# ABCB7 (ATP binding cassette subfamily B member 7) in Bos taurus

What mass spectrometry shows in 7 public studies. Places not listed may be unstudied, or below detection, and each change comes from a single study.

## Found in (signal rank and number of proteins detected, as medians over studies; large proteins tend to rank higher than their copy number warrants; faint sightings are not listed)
• embryo; #480 of 1700 (1 study)
• kidney; #860 of 5200 (1 study)
• 8-12 cell embryo; #800 of 1600 (1 study)
• myoblasts; #1700 of 4800 (1 study)
• MDBK cells (Bos taurus with Caprine alphaherpesvirus 1); #2000 of 3100 (1 study)
• MDBK cells; #2100 of 3100 (1 study)
• granulosa cells; #2500 of 4100 (1 study)

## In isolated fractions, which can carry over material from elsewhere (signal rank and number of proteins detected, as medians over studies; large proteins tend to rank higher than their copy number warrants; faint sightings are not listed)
• heart, mitochondria; #570 of 3500 (1 study)